## LP24295p (Dmel\CG6933) in Drosophila melanogaster

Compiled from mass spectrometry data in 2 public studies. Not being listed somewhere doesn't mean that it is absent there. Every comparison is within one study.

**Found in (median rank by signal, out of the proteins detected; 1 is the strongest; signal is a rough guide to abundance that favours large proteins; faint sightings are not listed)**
midgut [rank 490 of 1400 (1 study)]

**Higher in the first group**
POLγ exonuclease-deficient mtDNA mutator vs tamas wild-type control — whole third instar Drosophila melanogaster larvae — 2.3-fold (n=4)

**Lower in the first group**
heterozygous atg2 mutation vs mtDNA mutator alone — whole third instar Drosophila melanogaster larvae — 1.7-fold (n=4)
heterozygous dilp1 mutation vs mtDNA mutator alone — whole third instar Drosophila melanogaster larvae — 1.8-fold (n=4)